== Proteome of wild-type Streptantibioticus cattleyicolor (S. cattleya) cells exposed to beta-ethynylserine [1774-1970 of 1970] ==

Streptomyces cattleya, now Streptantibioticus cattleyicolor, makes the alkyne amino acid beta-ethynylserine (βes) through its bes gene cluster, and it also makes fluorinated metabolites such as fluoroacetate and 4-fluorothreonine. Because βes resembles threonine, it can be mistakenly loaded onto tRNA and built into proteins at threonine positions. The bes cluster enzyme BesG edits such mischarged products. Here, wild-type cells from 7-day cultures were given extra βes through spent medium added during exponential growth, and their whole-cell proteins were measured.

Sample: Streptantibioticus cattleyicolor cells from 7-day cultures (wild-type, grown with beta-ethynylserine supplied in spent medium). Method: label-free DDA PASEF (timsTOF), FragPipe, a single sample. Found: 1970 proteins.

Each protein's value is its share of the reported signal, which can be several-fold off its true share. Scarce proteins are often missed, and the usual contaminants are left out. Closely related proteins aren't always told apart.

1774. cpfC (Coproporphyrin III ferrochelatase) [F8JVT0] — 37 ppm
1775. purF (Amidophosphoribosyltransferase) [F8JVL5] — 37 ppm
1776. proB (Glutamate 5-kinase) [F8JPU9] — 37 ppm
1777. SCATT_15160 (RNA polymerase sigma factor 70 region 4 type 2 domain-containing protein) [G8X200] — 37 ppm
1778. SCATT_45430 (Sensory transduction protein RegX3) [F8JUT2] — 37 ppm
1779. SCATT_16260 (Phosphoglycerate mutase) [G8WNF1] — 37 ppm
1780. SCATT_p10670 (Uncharacterized protein) [F8JMU9] — 36 ppm
1781. SCATT_p04180 (Short-chain dehydrogenase/reductase SDR) [F8JJW2] — 36 ppm
1782. SCATT_47570 (TetR family transcriptional regulator) [F8JXM6] — 36 ppm
1783. SCATT_p08300 (FarA) [F8JNL0] — 36 ppm
1784. SCATT_p10020 (ABC transporter related protein) [G8XDW0] — 36 ppm
1785. SCATT_p14640 (Uncharacterized protein) [G8XGK8] — 36 ppm
1786. SCATT_p11200 (Uncharacterized protein) [F8JMK4] — 36 ppm
1787. SCATT_23440 (Acyl-CoA dehydrogenase) [F8JZ49] — 35 ppm
1788. hisI (Phosphoribosyl-AMP cyclohydrolase) [F8JZV1] — 35 ppm
1789. SCATT_49950 (HTH cro/C1-type domain-containing protein) [F8K0G3] — 35 ppm
1790. SCATT_52860 (DNA polymerase III subunit epsilon) [F8JSW6] — 35 ppm
1791. SCATT_45770 (AcrR family transcriptional regulator) [F8JVN8] — 35 ppm
1792. SCATT_01790 (TetR family transcriptional regulator) [F8K413] — 35 ppm
1793. SCATT_07560 (Enoyl-CoA hydratase) [F8JV46] — 35 ppm
1794. SCATT_19260 (dITP/XTP pyrophosphatase) [G8WTV2] — 35 ppm
1795. SCATT_13080 (TIGR01777 family protein) [F8K1Y7] — 34 ppm
1796. SCATT_p01180 (Integral membrane plasmid transfer protein) [F8JLH5] — 34 ppm
1797. SCATT_08800 (Methyltransferase) [F8JW75] — 34 ppm
1798. SCATT_34270 (Phosphoglycerate mutase) [F8JWL1] — 34 ppm
1799. SCATT_p05640 (Asparaginase/glutaminase) [F8JJC7] — 34 ppm
1800. SCATT_17430 (Ribose-5-phosphate isomerase B) [F8JR25] — 34 ppm
1801. SCATT_p07020 (Histidine phosphatase family protein) [G8XHE9] — 33 ppm
1802. SCATT_30610 (Phenylacetic acid degradation protein) [F8JSB8] — 33 ppm
1803. SCATT_07370 (Roadblock/LAMTOR2 domain-containing protein) [F8JV26] — 33 ppm
1804. SCATT_35670 (Putative polyketide synthase) [F8JYE2] — 33 ppm
1805. SCATT_p02380 (Glutaminase) [F8JKS3] — 33 ppm
1806. SCATT_p11270 (Non-ribosomal peptide synthetase) [F8JMJ7] — 33 ppm
1807. SCATT_38180 (Lipoprotein) [G8WR32] — 33 ppm
1808. SCATT_20580 (Neocarzinostatin family protein) [F8JVE6] — 33 ppm
1809. grpE (Protein GrpE) [F8JVH4] — 33 ppm
1810. SCATT_p01500 (Cytidine deaminase) [F8JL76] — 32 ppm
1811. SCATT_p08690 (Alpha/beta hydrolase) [F8JNH0] — 32 ppm
1812. SCATT_30110 (Prephenate dehydratase) [F8K2S6] — 32 ppm
1813. SCATT_06450 (Putative transcriptional regulator, TetR family) [G8WTD4] — 32 ppm
1814. SCATT_47740 (Hydroxydechloroatrazine ethylaminohydrolase) [F8JXP2] — 32 ppm
1815. SCATT_37140 (Alkylhydroperoxidase AhpD core) [G8X2V3] — 32 ppm
1816. SCATT_34810 (NADH-quinone oxidoreductase subunit J) [F8JXH0] — 32 ppm
1817. SCATT_42840 (PilT protein-like protein) [F8JRF4] — 32 ppm
1818. SCATT_p06500 (DUF2127 domain-containing protein) [F8JJ61] — 32 ppm
1819. SCATT_46110 (Phosphodiesterase) [F8JVS1] — 32 ppm
1820. SCATT_56650 (Formimidoyltetrahydrofolate cyclodeaminase) [F8JTU7] — 32 ppm
1821. SCATT_23640 (Cyclohex-1-ene-1-carboxylate:CoA ligase) [F8JZ68] — 32 ppm
1822. SCATT_46080 (Phosphocarrier protein HPr) [F8JVR9] — 31 ppm
1823. SCATT_40240 (Glycosyl hydrolase) [G8WUV2] — 31 ppm
1824. SCATT_03970 (Aminotransferase class I/classII domain-containing protein) [G8WNK6] — 31 ppm
1825. SCATT_31140 (Putative membrane protein insertion efficiency factor) [F8K2T7] — 31 ppm
1826. SCATT_47940 (IolC protein) [F8JXR0] — 30 ppm
1827. SCATT_p08290 (MmyB-like transcription regulator ligand binding domain-containing protein) [F8JNL1] — 30 ppm
1828. SCATT_00690 (Beta-glucosidase) [F8K1W6] — 30 ppm
1829. SCATT_p10890 (Hydrolase) [F8JMT2] — 30 ppm
1830. SCATT_31910 (MerR family transcriptional regulator) [F8JTJ7] — 30 ppm
1831. SCATT_26320 (DUF2156 domain-containing protein) [G8WZM7] — 30 ppm
1832. SCATT_33350 (MFS transporter, sialate:H+ symporter (SHS) family protein) [F8K2W2] — 30 ppm
1833. SCATT_p00380 (Transcriptional regulator, MarR family protein) [F8JLW2] — 30 ppm
1834. SCATT_p07310 (Uncharacterized protein) [G8XHQ9] — 29 ppm
1835. SCATT_12930 (Putative integral membrane protein) [G8WTM1] — 29 ppm
1836. SCATT_11500 (Glutamate synthase (Ferredoxin)) [F8JZT8] — 29 ppm
1837. SCATT_49310 (Glycosyl transferase family 2) [F8JZK2] — 29 ppm
1838. pyrF (Orotidine 5'-phosphate decarboxylase) [F8K4Z2] — 29 ppm
1839. SCATT_58030 (Putative secreted FAD-linked oxidase) [F8JV05] — 29 ppm
1840. SCATT_39730 (Two component transcriptional regulator, LuxR family) [F8K3M4] — 29 ppm
1841. SCATT_16410 (DUF2344 domain-containing protein) [G8WNG7] — 28 ppm
1842. SCATT_19020 (Putative oxidoreductase) [F8JZQ5] — 28 ppm
1843. SCATT_21310 (ABC transporter ATP-binding subunit) [F8JWD1] — 28 ppm
1844. SCATT_41990 (ABC transporter ATP-binding subunit) [F8JQA6] — 28 ppm
1845. SCATT_23140 (DNA helicase) [G8WQF4] — 28 ppm
1846. SCATT_14950 (3-oxoacyl-[acyl-carrier-protein] synthase 2) [F8K4B2] — 28 ppm
1847. SCATT_37310 (Transcriptional regulator, XRE family) [G8X2X0] — 28 ppm
1848. SCATT_40270 (TOBE domain protein) [G8WUV5] — 27 ppm
1849. SCATT_01390 (SnoaL-like domain-containing protein) [G8X1I1] — 27 ppm
1850. SCATT_14660 (Uncharacterized protein) [F8K483] — 27 ppm
1851. glmS (Glutamine--fructose-6-phosphate aminotransferase [isomerizing]) [G8WX91] — 27 ppm
1852. SCATT_48770 (DAGKc domain-containing protein) [G8WXU8] — 27 ppm
1853. SCATT_47000 (Bacterial bifunctional deaminase-reductase C-terminal domain-containing protein) [F8JWS0] — 27 ppm
1854. SCATT_42060 (Lysine arginine ornithine transport system kinase) [F8JQB4] — 26 ppm
1855. SCATT_47010 (AFG1-family ATPase) [G8WT49] — 26 ppm
1856. SCATT_p04850 (Putative two-component system sensory histidine kinase) [G8XGC0] — 26 ppm
1857. SCATT_p16790 (Putative glycosyl transferase) [F8JLZ5] — 26 ppm
1858. mca (Mycothiol S-conjugate amidase) [F8K1C7] — 26 ppm
1859. SCATT_07600 (Dioxygenase) [F8JV50] — 26 ppm
1860. SCATT_p04330 (Probable acetyl-CoA acetyltransferase) [F8JJU8] — 26 ppm
1861. SCATT_p01310 (Rifampin glycosyltransferase) [F8JLG1] — 26 ppm
1862. SCATT_15760 (Metal uptake regulation protein) [F8JP06] — 26 ppm
1863. SCATT_25780 (Integral membrane protein) [G8WWR2] — 26 ppm
1864. SCATT_34380 (AsnC family transcriptional regulator) [F8JWM2] — 25 ppm
1865. SCATT_10340 (Putative secreted protein) [F8JY21] — 25 ppm
1866. SCATT_32840 (HTH cro/C1-type domain-containing protein) [F8JUM2] — 25 ppm
1867. SCATT_p13470 (TetR family transcriptional regulator) [F8JLN3] — 25 ppm
1868. SCATT_43010 (DNA-binding protein) [G8WSW6] — 25 ppm
1869. SCATT_36160 (Putative ABC transporter ATP-binding protein) [F8JZA6] — 25 ppm
1870. SCATT_p07970 (Uncharacterized protein) [G8XD44] — 25 ppm
1871. SCATT_00990 (Protein-L-isoaspartate O-methyltransferase) [F8K2Y2] — 24 ppm
1872. SCATT_38310 (ABC transporter ATP-binding protein) [F8K1C3] — 24 ppm
1873. SCATT_28600 (Morphological differentiation-associated protein) [F8JP79] — 24 ppm
1874. SCATT_07750 (Mut-like protein) [G8WYW0] — 24 ppm
1875. SCATT_09750 (Putative glycosyl transferase) [F8JX64] — 24 ppm
1876. SCATT_p15460 (Dgpfaetke family protein) [F8JKJ1] — 24 ppm
1877. SCATT_p16780 (Uncharacterized protein) [F8JJZ5] — 24 ppm
1878. mqnC (Cyclic dehypoxanthine futalosine synthase) [F8JXF1] — 24 ppm
1879. SCATT_10840 (ABC transporter, ATP-binding subunit) [F8JYY3] — 23 ppm
1880. thiC (Phosphomethylpyrimidine synthase) [F8JTI4] — 23 ppm
1881. SCATT_54280 (Chitosanase) [F8JQF6] — 23 ppm
1882. SCATT_41040 (PadR-like family transcriptional regulator) [F8JPC2] — 23 ppm
1883. SCATT_47110 (Uncharacterized protein) [F8JQQ1] — 23 ppm
1884. SCATT_24060 (Putative lipoprotein) [G8WS17] — 23 ppm
1885. purN (Phosphoribosylglycinamide formyltransferase) [F8K083] — 23 ppm
1886. SCATT_44360 (Nudix hydrolase domain-containing protein) [G8WXH7] — 23 ppm
1887. fabH (Beta-ketoacyl-[acyl-carrier-protein] synthase III) [F8K4B3] — 23 ppm
1888. SCATT_p01100 (Transcriptional regulator, GntR family) [G8XE40] — 23 ppm
1889. SCATT_37720 (Sugar ABC transporter integral membrane protein) [F8K171] — 22 ppm
1890. SCATT_33900 (Transcriptional regulator) [F8JWH9] — 22 ppm
1891. SCATT_03820 (Uncharacterized protein) [G8WNJ1] — 22 ppm
1892. SCATT_24140 (DNA helicase) [F8K012] — 22 ppm
1893. SCATT_55580 (Elongation factor G-binding protein C-terminal treble-clef zinc-finger domain-containing protein) [F8JRP0] — 22 ppm
1894. SCATT_44070 (Putative glucose transporter) [F8JTL4] — 22 ppm
1895. SCATT_43110 (Putative phosphodiesterase) [F8JRH4] — 21 ppm
1896. SCATT_34870 (Polyprenyl diphosphate synthase) [F8JXH6] — 21 ppm
1897. mutM (Formamidopyrimidine-DNA glycosylase) [F8JQM4] — 21 ppm
1898. SCATT_24210 (Uncharacterized protein) [F8K020] — 21 ppm
1899. SCATT_48330 (Bifunctional cytochrome P450/NADPH--P450 reductase) [F8JYI6] — 20 ppm
1900. SCATT_23480 (OsmC-like protein) [F8JZ53] — 20 ppm
1901. SCATT_p15880 (Putative polyketide oxygenase/hydroxylase) [F8JKF1] — 20 ppm
1902. SCATT_50920 (Xaa-Pro dipeptidyl-peptidase) [F8K1G9] — 20 ppm
1903. SCATT_40160 (ABC transporter solute-binding protein) [F8K4N0] — 20 ppm
1904. SCATT_p01570 (Putative oxidoreductase) [G8XEG8] — 20 ppm
1905. SCATT_47840 (2-keto-3-deoxy-gluconate kinase-like protein) [F8JXQ2] — 20 ppm
1906. SCATT_26250 (ABC transporter ATP-binding protein) [F8K1L7] — 19 ppm
1907. SCATT_08270 (Oligopeptide/dipeptide ABC transporter) [F8JW28] — 19 ppm
1908. SCATT_35050 (NADH dehydrogenase I chain L) [F8JXI8] — 19 ppm
1909. SCATT_20950 (Exopolyphosphatase) [F8JW96] — 19 ppm
1910. SCATT_40290 (Methylated-DNA-[protein]-cysteine S-methyltransferase DNA binding domain-containing protein) [F8K4P4] — 19 ppm
1911. rnhB (Ribonuclease HII) [F8JVP1] — 19 ppm
1912. SCATT_p06790 (Roadblock/LAMTOR2 domain-containing protein) [F8JJ35] — 19 ppm
1913. SCATT_47650 (Glyoxylate carboligase) [G8WV52] — 19 ppm
1914. SCATT_21760 (5-formyltetrahydrofolate cyclo-ligase) [G8X2B3] — 19 ppm
1915. SCATT_41520 (Putative DNA binding regulatory protein) [F8JPG2] — 18 ppm
1916. SCATT_25900 (DUF3109 family protein) [G8WWS4] — 18 ppm
1917. rsgA (Small ribosomal subunit biogenesis GTPase RsgA) [F8K4S4] — 18 ppm
1918. SCATT_46770 (Ribonuclease) [G8WT25] — 18 ppm
1919. SCATT_02190 (DUF2891 domain-containing protein) [F8K449] — 18 ppm
1920. SCATT_26580 (O-methyltransferase family protein) [F8K3B7] — 18 ppm
1921. SCATT_34210 (DUF3558 domain-containing protein) [F8JWK7] — 18 ppm
1922. SCATT_10650 (Transcriptional regulator, IclR family) [F8JYW4] — 17 ppm
1923. SCATT_19510 (IclR family transcriptional regulator) [F8JUB3] — 17 ppm
1924. SCATT_31330 (peptidoglycan glycosyltransferase) [F8JTE6] — 17 ppm
1925. SCATT_46760 (3-ketoacyl-CoA thiolase/acetyl-CoA acetyltransferase) [F8JWP9] — 16 ppm
1926. SCATT_51090 (DNA-binding protein) [F8K1I0] — 16 ppm
1927. SCATT_08470 (DUF2510 domain-containing protein) [F8JW50] — 16 ppm
1928. SCATT_43500 (2-hydroxyacid-family dehydrogenase) [F8JSJ6] — 16 ppm
1929. SCATT_p10550 (Uncharacterized protein) [G8XE94] — 15 ppm
1930. SCATT_46250 (histidine kinase) [G8X3E5] — 15 ppm
1931. SCATT_13350 (Alpha-glucosidase GacE) [F8K216] — 15 ppm
1932. SCATT_53230 (Shikimate dehydrogenase substrate binding domain protein) [F8K4X5] — 15 ppm
1933. SCATT_00130 (Putative fructose transport system kinase) [G8WVT9] — 15 ppm
1934. SCATT_45710 (Zn-dependent hydrolase of the beta-lactamase fold-like protein) [G8X0M7] — 15 ppm
1935. SCATT_08420 (Lipoprotein) [F8JW44] — 15 ppm
1936. SCATT_01040 (beta-glucosidase) [G8WYT4] — 15 ppm
1937. SCATT_p09760 (TetR family transcriptional regulator) [F8JN76] — 14 ppm
1938. SCATT_07850 (Integral membrane protein) [G8WYX0] — 13 ppm
1939. SCATT_42830 (Uncharacterized protein) [F8JRF3] — 13 ppm
1940. SCATT_p09960 (Integral membrane sensor protein) [G8XDV4] — 13 ppm
1941. SCATT_20210 (Glycosyl transferase family 2) [G8WWI6] — 13 ppm
1942. SCATT_00280 (Putative fructosamine kinase) [F8K1S6] — 13 ppm
1943. SCATT_p12330 (Transcriptional regulator, MarR family) [F8JM51] — 13 ppm
1944. SCATT_48240 (Metallo-beta-lactamase domain-containing protein) [G8WVB1] — 13 ppm
1945. hisC (Histidinol-phosphate aminotransferase) [F8JZV9] — 13 ppm
1946. SCATT_p01560 (TetR family transcriptional regulator) [F8JL69] — 12 ppm
1947. SCATT_p08630 (ArsR family transcriptional regulator) [F8JNH6] — 12 ppm
1948. SCATT_11620 (Protease-like protein) [F8JZU9] — 12 ppm
1949. SCATT_22470 (Uncharacterized protein) [F8JY42] — 10 ppm
1950. SCATT_30860 (Putative sortase) [F8JSE1] — 10 ppm
1951. SCATT_23230 (Putative ADP-ribosylglycohydrolase) [G8WQG2] — 10 ppm
1952. SCATT_54470 (PaaX family transcriptional regulator) [G8WVR1] — 10 ppm
1953. SCATT_p01320 (DUF4232 domain-containing protein) [G8XE63] — 10 ppm
1954. SCATT_40690 (Abasic site processing protein) [F8K4S7] — 10 ppm
1955. SCATT_30750 (FHA domain-containing protein) [F8JSD1] — 9.8 ppm
1956. SCATT_02770 (Putative hydrolase) [F8JNR8] — 9.7 ppm
1957. SCATT_19290 (Putative phosphotransferase system IIB component) [G8WTV5] — 9.6 ppm
1958. SCATT_p04270 (Alcohol dehydrogenase, putative) [F8JJV4] — 9.5 ppm
1959. SCATT_23700 (ECF subfamily RNA polymerase sigma factor) [F8JZ71] — 9.2 ppm
1960. SCATT_57090 (Secreted protein) [F8JTY5] — 9.1 ppm
1961. SCATT_p09200 (FarA) [F8JNC6] — 9 ppm
1962. SCATT_52220 (Helix-turn-helix domain-containing protein) [F8K3Q7] — 8.5 ppm
1963. SCATT_19970 (Uncharacterized protein) [G8WWG1] — 8.2 ppm
1964. SCATT_41020 (Malate dehydrogenase (Oxaloacetate-decarboxylating)) [F8JPC0] — 7.8 ppm
1965. SCATT_48460 (Trypsin-co-occurring domain-containing protein) [G8WXR7] — 6.4 ppm
1966. SCATT_38380 (Uncharacterized protein) [F8K404] — 6.3 ppm
1967. SCATT_17720 (non-specific serine/threonine protein kinase) [F8JS32] — 5.8 ppm
1968. SCATT_29680 (ATP binding protein) [F8JQ71] — 4.8 ppm
1969. SCATT_18350 (Xylose isomerase-like TIM barrel domain-containing protein) [F8JS94] — 2.7 ppm
1970. SCATT_32790 (Regulatory protein) [F8K2V8] — 2.2 ppm